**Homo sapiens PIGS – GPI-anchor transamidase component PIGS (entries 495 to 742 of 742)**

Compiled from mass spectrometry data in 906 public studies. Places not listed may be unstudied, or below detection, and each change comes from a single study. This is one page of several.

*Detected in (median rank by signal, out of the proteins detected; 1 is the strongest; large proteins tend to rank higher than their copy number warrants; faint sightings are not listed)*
  synovial membrane  no. 3400 of 7000 (1 study)
  SiHa cells (Homo sapiens with Human papillomavirus type 16)  no. 2600 of 3900 (1 study)
  mature monocyte-derived dendritic cells (Homo sapiens with human herpesvirus 1)  no. 2500 of 3800 (1 study)
  HCT116 cells  no. 3300 of 6500 (20 studies, middle half 2800 to 3800)
  TEX cells  no. 3400 of 6800 (1 study)
  brain microvascular endothelial cells  no. 2900 of 5100 (4 studies, 2300 to 3800)
  carotid atherosclerotic plaque  no. 2700 of 4400 (1 study)
  neuroblastoma cells  no. 2600 of 3800 (1 study)
  temporal lobe  no. 2600 of 3800 (1 study)
  exocrine pancreas  no. 3400 of 6700 (1 study)
  keratinocytes  no. 2600 of 4000 (3 studies, 2000 to 2700)
  VL-17A cells  no. 3300 of 6100 (1 study)
  trophoblast stem cells  no. 3000 of 5200 (2 studies, 2700 to 3400)
  pancreatic tumor  no. 3800 of 8200 (2 studies, 2700 to 5000)
  N/TERT keratinocytes  no. 2900 of 4700 (1 study)
  hepatocytes  no. 3000 of 5200 (2 studies, 2900 to 3200)
  Jurkat cells  no. 3600 of 7500 (9 studies, middle half 2900 to 4000)
  occipital cortex  no. 2600 of 3800 (1 study)
  skin  no. 3000 of 5000 (2 studies, 2800 to 3200)
  temporal cortex  no. 3000 of 4800 (2 studies, 2600 to 3300)
  aortic smooth muscle cells  no. 3100 of 5300 (1 study)
  liver  no. 3300 of 6000 (5 studies, 1200 to 4600)
  pleura  no. 3200 of 5500 (1 study)
  H1299 cells  no. 3700 of 7500 (2 studies, 2800 to 4600)
  kidney organoids  no. 2800 of 4200 (1 study)
  BT40 cells  no. 2900 of 4600 (1 study)
  occipital artery  no. 2800 of 4200 (1 study)
  limbal epithelial stem cells  no. 2800 of 4100 (1 study)
  HCT-15 cells  no. 3200 of 5400 (1 study)
  peripheral blood mononuclear cells  no. 3400 of 6100 (4 studies, 1900 to 4100)
  U1 cells (Homo sapiens with Human immunodeficiency virus 1)  no. 3500 of 6400 (1 study)
  NCI-H292 cells  no. 3400 of 6000 (1 study)
  osteosarcoma cells  no. 3700 of 7100 (1 study)
  IGROV1 cells  no. 3200 of 5200 (1 study)
  cerebral cortex  no. 3300 of 5600 (3 studies, 2400 to 3900)
  retinal pigment epithelium  no. 3800 of 7100 (1 study)
  intracellular in epithelial cells (Pseudomonas aeruginosa with Homo sapiens)  no. 2900 of 4200 (1 study)
  exocrine pancreas parenchyma  no. 3400 of 5900 (1 study)
  urinary bladder  no. 3000 of 4600 (1 study)
  iPSC-derived midbrain progenitor cells  no. 3700 of 6700 (1 study)
  sperm  no. 3200 of 5000 (3 studies, 3100 to 3300)
  UM-UC-3 cells  no. 3200 of 5200 (1 study)
  bone marrow plasma cells  no. 3500 of 5900 (1 study)
  vertebra bone marrow  no. 3300 of 5400 (1 study)
  liver metastasis  no. 3800 of 7000 (1 study)
  hESC-derived organoids  no. 3800 of 7200 (1 study)
  OCI-Ly1 cells  no. 4100 of 7900 (1 study)
  colon mucosa  no. 3100 of 4600 (2 studies, 2800 to 3400)
  liver spheroids  no. 3500 of 5900 (1 study)
  SW620 cells  no. 3800 of 6800 (3 studies, 3200 to 4500)
  naive T cells  no. 3400 of 5400 (1 study)
  metastatic pancreatic ductal adenocarcinoma tumor  no. 3900 of 7000 (1 study)
  kidney tubulointerstitium  no. 3900 of 6800 (1 study)
  NIH:OVCAR-3 cells  no. 3400 of 4900 (1 study)
  pelvis bone marrow  no. 3600 of 5500 (1 study)
  KCNR cells  no. 4600 of 8700 (1 study)
  tumor  no. 3900 of 6200 (1 study)
  CaOV3 cells  no. 3500 of 5000 (1 study)
  CD34+ hematopoietic stem/progenitor cells  no. 4100 of 7000 (1 study)
  A2780 cells  no. 4300 of 7600 (2 studies, 4100 to 4500)
  pluripotent stem cells  no. 3700 of 5600 (1 study)
  renal proximal tubular epithelial cells  no. 4300 of 7500 (1 study)
  hippocampus  no. 3700 of 5300 (1 study)
  Mast97 cells  no. 4700 of 8700 (1 study)
  breast  no. 4100 of 6600 (2 studies, 3700 to 4600)
  renal proximal tubular epithelial cells (Homo sapiens with BK polyomavirus)  no. 4500 of 7500 (1 study)
  hippocampal graft (Homo sapiens with Mus musculus)  no. 4600 of 7600 (1 study)
  MD55A3 cells  no. 4700 of 7700 (1 study)
  head and neck squamous cell carcinoma tumor  no. 5100 of 9200 (1 study)
  MAST109 cells  no. 5000 of 8700 (1 study)
  foreskin fibroblasts  no. 4600 of 7200 (1 study)
  lymphoma cell lines  no. 5200 of 9100 (1 study)
  T-ALL cells  no. 4800 of 7500 (1 study)
  urothelial cells  no. 5100 of 7500 (1 study)
  urothelial cells (Homo sapiens with BK polyomavirus)  no. 5200 of 7500 (1 study)
  iPSC-derived retinal pigment epithelium  no. 5300 of 7600 (1 study)

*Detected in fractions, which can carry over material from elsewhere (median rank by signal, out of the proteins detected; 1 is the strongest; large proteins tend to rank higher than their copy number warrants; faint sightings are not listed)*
  lung adenocarcinoma cell lines, membranes  no. 180 of 2200 (1 study)
  HEK293T cells, REEP5-positive ER membrane vesicles  no. 290 of 3700 (1 study)
  SK-BR-3 cells, membranes  no. 260 of 2500 (1 study)
  pancreatic cancer cell lines, nucleus  no. 280 of 2800 (1 study)
  PNT2 cells, membranes  no. 290 of 3000 (1 study)
  Caco-2 cells, membranes  no. 330 of 2600 (1 study)
  HepG2 cells, mitochondria  no. 290 of 1700 (1 study)
  SHEP21N cells, membranes  no. 420 of 3200 (1 study)
  metastatic melanoma tissue, extracellular vesicles  no. 630 of 6000 (1 study)
  glioblastoma cells, mitochondria-associated membranes  no. 710 of 7500 (1 study)
  myoblasts, membranes  no. 450 of 3000 (1 study)
  rhabdomyosarcoma cells, membranes  no. 560 of 4500 (1 study)
  K562 cells, mitochondria  no. 510 of 3100 (1 study)
  NB-EBC1 cells, plasma membrane  no. 650 of 5000 (1 study)
  SK-N-BE(2)-C cells, plasma membrane  no. 650 of 4900 (1 study)
  HEK293T cells, SEC61b-positive ER membrane vesicles  no. 390 of 1700 (1 study)
  brain white matter, myelin  no. 710 of 4600 (1 study)
  NCI-H358 cells in decellularized lung scaffold, extracellular matrix extract (Homo sapiens with Rattus norvegicus)  no. 630 of 3000 (1 study)
  MRC-5 cells, membranes  no. 610 of 2800 (1 study)
  pancreatic cancer cell lines, cell surface  no. 710 of 3600 (1 study)
  RPMI 8226 cells, cell surface  no. 680 of 2900 (2 studies, 540 to 820)
  K562 cells, mitochondria insoluble fraction  no. 740 of 2700 (1 study)
  SK-N-AS cells, plasma membrane  no. 940 of 4400 (1 study)
  NCI-H358 tumoroids, extracellular matrix extract  no. 740 of 2500 (1 study)
  iPSC-derived cardiac fibroblast matrix, decellularized extracellular matrix  no. 1200 of 5700 (1 study)
  U2OS cells, mitochondrial membranes  no. 920 of 3600 (1 study)
  Kelly cells, plasma membrane  no. 930 of 3400 (1 study)
  HCT116 cells, nucleus  no. 1100 of 4700 (1 study)
  fibroblasts, mitochondria-enriched membranes  no. 890 of 3100 (1 study)
  neuroblastoma xenograft, plasma membrane  no. 1100 of 4400 (1 study)
  NBL-S cells, plasma membrane  no. 1100 of 4800 (1 study)
  U2OS cells, mitochondria-enriched membranes  no. 1000 of 3900 (1 study)
  IMR-5 cells, plasma membrane  no. 1100 of 4500 (1 study)
  IMR-90 cells, insoluble fraction  no. 1400 of 7300 (1 study)
  NLF cells, plasma membrane  no. 1100 of 4300 (1 study)
  retinal pigment epithelium, mitochondria-enriched fraction  no. 1100 of 4100 (1 study)
  HEK293T cells, microsomes  no. 1500 of 6400 (1 study)
  cerebral cortex, microvessels  no. 1600 of 6100 (1 study)
  A549 cells, early endosomes (Homo sapiens with Influenza A virus)  no. 1800 of 7400 (1 study)
  fibroblasts, organelles  no. 1800 of 6700 (1 study)
  NGP cells, plasma membrane  no. 1600 of 5500 (1 study)
  engineered vascular tissue, soluble extract  no. 2100 of 8100 (1 study)
  fibroblasts, organelles (Homo sapiens with Murine respirovirus)  no. 2000 of 6700 (1 study)
  A549 cells, late endosomes (Homo sapiens with Influenza A virus)  no. 2100 of 7200 (1 study)

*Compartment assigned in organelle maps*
  endoplasmic reticulum  U2OS cells, Flp-In 293 cells, MRC-5 cells, fibroblasts, HFFF2 cells, liver, HEK293 cells, SGBS adipocytes, THP-1 cells, iNeurons, CFBE41o- cells, A549 cells

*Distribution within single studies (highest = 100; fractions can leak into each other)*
  MDA-MB-453 cells 100, SUM185PE cells 76, HCC1937 cells 76, MDA-MB-231 cells 71, down to HCC1599 cells 39
  hepatic stellate cells 100, liver sinusoidal endothelial cells 64, Kupffer cells 61, hepatocytes 16
  RKO cells 100, induced pluripotent stem cells 23, HT-29 cells 14
  HL-60 cells 100, ME-1 cells 95, THP-1 cells 92, MM1 cells 77, down to RS4;11 cells 25
  RPMI-7951 cells 100, SK-MEL-3 cells 100, SH-4 cells 82, SK-MEL-1 cells 55, down to G-361 cells 45
  fractions of trophectoderm stem cells: nanovesicles 100, whole 37, extracellular vesicles 26
  CAL-33 cells 100, HEK293T cells 80, SK-N-AS cells 49, Jurkat cells 39
  PLC/PRF/5 cells 100, HLF cells 70, SNU-387 cells 66, SNU-182 cells 65, down to HuH-1 cells 29
  MIA PaCa-2 cells 100, AsPC-1 cells 38, HPAC cells 32, Panc 10.05 cells 31, down to SW1990 cells 27
  PLC/PRF/5 cells 100, HLF cells 69, SNU-387 cells 66, SNU-182 cells 64, down to PH5CH-LTm cells 20
  fractions of neural stem cells: nucleus 100, whole 69, cytosol 48
  fractions of HEK293T cells: REEP5-positive ER membrane vesicles 100, microsomes 13, whole 7
  fractions of HEK293T cells: SEC61b-positive ER membrane vesicles 100, microsomes 19, whole 10
  fractions of MDA-MB-231 cells: motile vesicles 100, large extracellular vesicles 54, blebbisomes 53, small extracellular vesicles 2

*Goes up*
  6 Gy irradiation (48 h) vs untreated, in PBRM1 knockout cells [human 1BR3-hTERT immortalized fibroblasts]: 1.5× (n=2)
  adipogenic differentiation (14 days) vs undifferentiated [human bone marrow-derived mesenchymal stromal cells expanded in culture]: 2.9× (n=5)
  development group (neonates and infants) vs children and adults [brain microvessels isolated from post-mortem human cortex]: 1.7× (n=10)
  day 25 vs day 0 of differentiation [human cerebral organoids derived from stem cells]: 1.3× (n=4)
  colorectal adenocarcinoma vs matched benign colonic mucosa [colorectal adenocarcinoma tissue of colorectal cancer patients vs colonic mucosa of colorectal cancer patients]: 2× (n=15)
  cortical organoids (BrainPhys medium) vs undifferentiated iPSCs [10-week cortical organoids differentiated from human induced pluripotent stem cells vs human induced pluripotent stem cells (UCLiOO017-A-1 line)]: 1.6× (n=3)
  rosiglitazone vs solvent control [adipocytes differentiated in culture from stromal vascular fraction cells of human subcutaneous adipose tissue]: 1.5× (n=7)
  Barrett's esophagus vs normal esophagus [esophageal biopsies from humans]: 1.6× (n=5)
  doxycycline-induced EWSR1-FLI1 knockdown vs untreated [human EW-1 Ewing sarcoma cells with doxycycline-inducible EWSR1-FLI1 shRNA]: 1.6× (n=3)
  doxycycline-induced EWSR1-FLI1 knockdown vs untreated [human EW-22 Ewing sarcoma cells with doxycycline-inducible EWSR1-FLI1 shRNA]: 1.5× (n=3)
  venetoclax-azacitidine resistant subline vs parental [human HL-60 acute myeloid leukemia cells]: 1.5× (n=4)
  narciclasine (24 h) vs DMSO [human HMC3 microglial cells]: 1.6× (n=3)
  Torin2 (24 h) vs DMSO [human HMC3 microglial cells]: 1.6× (n=3)
  day 6 vs day 0 of neuronal differentiation [H9 human embryonic stem cells differentiating into induced neurons by NGN2 induction]: 1.4× (n=2)
  day 8 vs day 0 of neuronal differentiation [H9 human embryonic stem cells differentiating into induced neurons by NGN2 induction]: 1.4× (n=2)
  day 10 vs day 0 of neuronal differentiation [H9 human embryonic stem cells differentiating into induced neurons by NGN2 induction]: 1.4× (n=2)
  day 12 vs day 0 of neuronal differentiation [H9 human embryonic stem cells differentiating into induced neurons by NGN2 induction]: 1.4× (n=2)
  ATG12 knockout vs wild type [day-12 induced neurons derived from human H9 embryonic stem cells]: 1.3× (n=3)
  9 days of differentiation vs undifferentiated iPSCs [human iPSC-derived NGN2-induced glial-free excitatory neurons (igNeurons) differentiated from iPSCs]: 2.1× (n=3)
  day 40 neurons vs undifferentiated iPSCs [human iPSC-derived NGN2-induced glial-free excitatory neurons (igNeurons) differentiated from iPSCs]: 2.9× (n=3)
  day 60 vs day 5 of maturation, cTnC D65A mutant [human iPSC-derived cardiomyocytes]: 2.7× (n=3)
  day 17 of differentiation vs day 0 [human induced pluripotent stem cells differentiated into keratinocytes in culture]: 2.3× (n=5)
  day 3 of neuronal differentiation vs undifferentiated iPSCs [human KOLF2.1J iPSCs differentiated into neurons in culture]: 1.6× (n=5)
  day 7 of neuronal differentiation vs undifferentiated iPSCs [human KOLF2.1J iPSCs differentiated into neurons in culture]: 1.5× (n=5)
  day 14 of neuronal differentiation vs undifferentiated iPSCs [human KOLF2.1J iPSCs differentiated into neurons in culture]: 1.6× (n=5)
  day 21 of neuronal differentiation vs undifferentiated iPSCs [human KOLF2.1J iPSCs differentiated into neurons in culture]: 1.8× (n=5)
  day 4 of differentiation vs day 0 iPSCs [human Ff-I01 iPSCs differentiated into hepatocyte-like cells in 2D culture]: 1.4× (n=2)
  day 7 of differentiation vs day 0 iPSCs [human Ff-I01 iPSCs differentiated into hepatocyte-like cells in 2D culture]: 1.8× (n=3)
  day 9 of differentiation vs day 0 iPSCs [human Ff-I01 iPSCs differentiated into hepatocyte-like cells in 2D culture]: 1.9× (n=3)
  day 11 of differentiation vs day 0 iPSCs [human Ff-I01 iPSCs differentiated into hepatocyte-like cells in 2D culture]: 2.1× (n=3); this study has 3 more such comparisons
  CTL019 CAR-T cells (3 days) vs no CAR-T cells, non-targeting control [human JeKo-1 mantle cell lymphoma cells with CRISPR activation]: 1.7× (n=3)
  differentiation day 3 (72 h) vs proliferating myoblasts (day -1) [immortalized human KM155C25 skeletal muscle satellite cells]: 1.4× (n=3)
  differentiation day 4 (96 h) vs proliferating myoblasts (day -1) [immortalized human KM155C25 skeletal muscle satellite cells]: 1.5× (n=3)
  MALAT1 knockdown vs negative control [human LM3 hepatocellular carcinoma cells]: 1.5× (n=3)
  day 15 of differentiation vs day 0, wild type [human LUHMES cells differentiated towards neurons in culture]: 1.9× (n=3)
  IGF1 supplementation vs none, day 7 of differentiation [primary human myotubes differentiated in culture from skeletal muscle myoblasts in serum-free medium]: 1.6× (n=4)
  DOT1L inhibitor plus EZH2 inhibitor vs DMSO [human OCI-Ly18 diffuse large B cell lymphoma cells]: 1.5× (n=4)
  long-term zinc treatment vs untreated [human PC-3 prostate cancer cells]: 1.9× (n=3)
  day 3 vs day 0 of neuronal induction, 2D culture [human ReNcell neural stem cells differentiated into neurons]: 1.4× (n=2)
  day 8 vs day 0 of neuronal induction, 2D culture [human ReNcell neural stem cells differentiated into neurons]: 1.6× (n=2)
  day 18 vs day 0 of neuronal induction, 2D culture [human ReNcell neural stem cells differentiated into neurons]: 1.6× (n=2)
  day 8 vs day 0 of neuronal induction, 3D culture [human ReNcell neural stem cells differentiated into neurons]: 1.5× (n=2)
  day 18 vs day 0 of neuronal induction, 3D culture [human ReNcell neural stem cells differentiated into neurons]: 1.7× (n=2)
  palbociclib alone (enlarged) vs palbociclib plus Torin1 for 6 days [human RPE1 cells arrested in G1 with palbociclib]: 1.3× (n=3)
  differentiated vs undifferentiated, wild type [human SH-SY5Y neuroblastoma cells]: 1.5× (n=3)
  retinoic acid in 10% FBS for 6 days vs undifferentiated [human SH-SY5Y neuroblastoma cells]: 3× (n=3)
  retinoic acid then retinoic acid plus TPA in 10% FBS for 6 days vs undifferentiated [human SH-SY5Y neuroblastoma cells]: 3.5× (n=3)
  retinoic acid then retinoic acid plus TPA in 3% FBS for 6 days vs undifferentiated [human SH-SY5Y neuroblastoma cells]: 3.4× (n=3)
  differentiation for 10 days vs undifferentiated, wild type [human SH-SY5Y neuroblastoma cells]: 1.8× (n=3)
  DOT1L inhibitor plus EZH2 inhibitor vs DMSO [human SU-DHL-6 diffuse large B cell lymphoma cells]: 1.7× (n=4)
  FB23-2 (8 µM, 24 h) vs DMSO [patient-derived SU-DIPGXIII diffuse midline glioma cells]: 2.2× (n=3)
  Semliki Forest virus infection vs mock [human THP-1 cells]: 2.1× (n=4)
  MVA infection (12 h) vs mock-infected (12 h) [PMA-differentiated human THP-1 macrophages]: 1.4× (n=2)
  MVA infection with cytosine arabinoside (12 h) vs mock-infected (12 h) [PMA-differentiated human THP-1 macrophages]: 1.4× (n=2)
  DON vs untreated [human U937 promonocytic cells]: 1.3× (n=3)
  DON plus prostratin vs untreated [human U937 promonocytic cells]: 1.3× (n=3)
  etoposide-resistant WERI-ETOR vs parental WERI-RB1 [human WERI-RB1 retinoblastoma cells]: 1.5× (n=5)

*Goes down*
  24 h after induction vs uninduced, both DMSO vehicle [chromatin fraction of human BLaER1 cells]: 4.8× (n=3)
  40 µM berberine vs DMSO control [human HCT116 colon cancer cells]: quantified only in control (n=3, technical repeats)
  doxycycline induction of GFP-TDP-43 wild type vs uninduced [human HEK-293 cells with a doxycycline-inducible GFP-TDP-43 wild type transgene]: 1.6× (n=4)
  COX6B1 knockout vs wild type [human HEK293 cells]: 1.5× (n=3)
  miR-940 overexpression vs control pre-miR transfection [human HT-1080 fibrosarcoma cells]: 1.5× (n=4)
  25 µM mitragynine (24 h) vs DMSO vehicle [human HT-29 colorectal adenocarcinoma cells]: 1.8× (n=5)
  50 µM mitragynine (24 h) vs DMSO vehicle [human HT-29 colorectal adenocarcinoma cells]: 1.7× (n=5)
  dengue virus 2 infection vs mock, in empty-vector control cells [human Huh7.5 hepatoma cells transduced with lentivirus]: 1.7× (n=5)
  FAM134C-GFP rescue vs double knockout without rescue [human H9 embryonic stem cell-derived induced neurons at day 12 of differentiation]: 1.3× (n=3)
  chronic BRAF-inhibitor resistant vs parental, both DMSO-treated [human K029A melanoma cells]: 1.4× (n=3)
  hepatocellular carcinoma vs intrahepatic cholangiocarcinoma on normal liver [fresh-frozen tumour tissue from patients with liver or bile duct cancers]: 2.9× (n=6)
  LNCaP prostate cancer cells vs benign RWPE-1 cells, both in MEM [human LNCaP prostate cancer cells vs human RWPE-1 benign prostate epithelial cells]: 1.6× (n=3)
  PC3 prostate cancer cells vs benign RWPE-1 cells, both in MEM [human PC3 prostate cancer cells vs human RWPE-1 benign prostate epithelial cells]: 1.7× (n=3)

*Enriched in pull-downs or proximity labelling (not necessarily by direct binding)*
  HA-calnexin pull-down vs HA tag alone, mock-infected [anti-HA pull-downs from human A549 cells constitutively expressing HA-tagged proteins]: quantified only in CNX mock (n=4)
  HA-SARS-CoV NSP6 pull-down vs control pull-down [anti-HA pull-downs from human A549 cells expressing HA-tagged viral proteins]: quantified only in SARS NSP6 (n=4)
  HA-SARS-CoV-2 NSP6 pull-down vs control pull-down [anti-HA pull-downs from human A549 cells expressing HA-tagged viral proteins]: quantified only in SARS2 NSP6 (n=4)
  RP11-433J24.5 microprotein pull-down vs FLAG control [anti-FLAG pull-downs from human cells expressing FLAG-tagged constructs]: 2× (n=3)
  TurboID-KCNK3 pull-down vs YFP or empty-vector control [streptavidin pull-downs of biotinylated proteins from human cells expressing TurboID constructs]: 4.9× (n=4)
  TXNDC15-GFP pull-down vs control IP [GFP pull-downs from human cultured epithelial cells]: 22× (n=2)
  x-alk-TA probe with UV vs without UV [neutravidin pull-downs of clicked probe-labeled proteins from human epithelial cancer cells]: quantified only in x-alk-TA UV (n=4)
  CD47 pull-down vs control vector [anti-HA pull-downs from human glioblastoma cells]: 2× (n=3)
  wild-type envelope pull-down vs control pull-down [anti-FLAG pull-downs from human HaCaT keratinocytes expressing FLAG-tagged dengue virus envelope protein]: 3.4× (n=3)
  E273T envelope pull-down vs control pull-down [anti-FLAG pull-downs from human HaCaT keratinocytes expressing FLAG-tagged dengue virus envelope protein]: 6.1× (n=3)
  GFP-FIP200 pull-down vs GFP alone, complete medium [GFP-Trap pull-downs from doxycycline-induced human Flp-In T-REx 293 cells]: 3.2× (n=3)
  GFP-FIP200 pull-down vs GFP alone, EBSS starvation for 2 h [GFP-Trap pull-downs from doxycycline-induced human Flp-In T-REx 293 cells]: 4.7× (n=3)
  BioID2-RPA1 pull-down vs parental cells without bait, untreated [streptavidin pull-downs of biotinylated proteins from human HEK293 Flp-In T-REx cells]: quantified only in RPA1 untreated (n=3)
  BioID2-RPA3 pull-down vs parental cells without bait, untreated [streptavidin pull-downs of biotinylated proteins from human HEK293 Flp-In T-REx cells]: quantified only in RPA3 untreated (n=3)
  SLC6A8 wild-type pull-down vs GFP alone [Strep-Tactin pull-downs from human HEK293 Jump-In cells expressing Strep-HA tagged bait]: quantified only in SLC6A8 WT (n=2)
  ALFA-calnexin pull-down vs empty vector pull-down [anti-ALFA pull-downs from human HEK293T CNX knockout cells]: quantified only in ALFA-CNX (n=3)
  FAM134B BiCAP pull-down vs control vector pull-down [anti-GFP BiCAP pull-downs from human HEK293T cells co-expressing V1 and V2 constructs]: 6.4× (n=3)
  FAM134B BiCAP pull-down vs control vector pull-down, both with Torin 1 [anti-GFP BiCAP pull-downs from human HEK293T cells co-expressing V1 and V2 constructs]: 10× (n=3)
  GPER1-APEX2 proximity labelling vs APEX2-NES control [streptavidin pull-downs of biotinylated proteins from human HEK293T cells transiently expressing APEX2 fusion proteins]: 40× (n=3)
  GPER1-APEX2 with estradiol vs APEX2-NES control [streptavidin pull-downs of biotinylated proteins from human HEK293T cells transiently expressing APEX2 fusion proteins]: 47× (n=3)
  PLD3-FLAG pull-down vs untagged PLD3 control [anti-FLAG pull-downs from human HEK293T cells co-expressing PLD3 and FICD]: quantified only in PLD3-FLAG bait (n=3)
  EMC1-myc (Bpa variants) pull-down vs empty vector control [anti-myc pull-downs from human HEK293T cells]: 3.2× (n=4)
  GFP-TSPN6 pull-down vs GFP alone [anti-GFP pull-downs from human MCF-7 cells overexpressing GFP-tagged proteins vs anti-GFP pull-downs from human MCF-7 cells overexpressing GFP]: quantified only in GFP-TSPN6 (n=4)
  NS2B BioID vs negative control [BioID proximity-labelled proteins from human T-REx HEK293 cells]: 14× (n=4)
  NS4B BioID vs negative control [BioID proximity-labelled proteins from human T-REx HEK293 cells]: 8.7× (n=4)

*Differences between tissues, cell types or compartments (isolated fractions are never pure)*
  density fraction 4 (endo-lysosomal-enriched EVs) vs fraction 1 (plasma membrane-enriched EVs) [extracellular vesicles isolated by density gradient from postmortem brain tissue of individuals with Alzheimer's disease]: 1.9× higher (n=8)
  density fraction 7 (mitochondria-enriched EVs) vs fraction 4 (endo-lysosomal-enriched EVs) [extracellular vesicles isolated by density gradient from postmortem brain tissue of individuals with Alzheimer's disease]: 2.3× higher (n=8)
  density fraction 8 vs fraction 1 [extracellular vesicles isolated by density gradient from postmortem brain tissue of individuals with Alzheimer's disease]: 3.3× higher (n=5)
  immune-enriched vs tumor-enriched cellular neighborhood [archival FFPE triple-negative breast cancer tissue, laser-microdissected cellular neighborhoods]: 1.6× lower (n=4)
  membrane/organelle fraction vs cytosol, resting cells [Homo sapiens CD4+ T cells]: 3× higher (n=3)
  isolated cerebral vessels vs bulk cortical tissue [cortical brain tissue of healthy adult humans]: 2.7× higher (n=4)
  fibroblasts vs embryonic stem cells [Homo sapiens]: 1.6× higher (n=3)
  foreskin fibroblasts vs HS980 embryonic stem cells [Homo sapiens]: 1.4× higher (n=3)
  microsomes vs cell lysate [human HEK293T cells expressing cleavable epitope-tagged REEP5]: 1.8× higher (n=3)
  microsomes vs cell lysate [human HEK293T cells expressing cleavable epitope-tagged SEC61b]: 1.7× higher (n=3)
  hepatic stellate cells vs hepatocytes [Homo sapiens]: 6.8× higher (n=3)
  KURAMOCHI vs OVSAHO cells [Homo sapiens]: 2.2× higher (n=6)
  KURAMOCHI vs CAOV3 cells [Homo sapiens]: 1.6× higher (n=6)
  liver sinusoidal endothelial cells vs hepatocytes [Homo sapiens]: 4.1× higher (n=3)
  MoVes vs small EVs [extracellular vesicles from human MDA-MB-231 breast cancer cells]: 57× higher (n=3)
  nucleus vs cytosol [human neural stem cells]: 2× higher (n=4)
  RKO cells vs iPSCs [Homo sapiens]: 4.4× higher (n=3)
  extruded nanovesicles vs whole cell lysate [Homo sapiens trophectoderm stem cells]: 2.3× higher (n=5)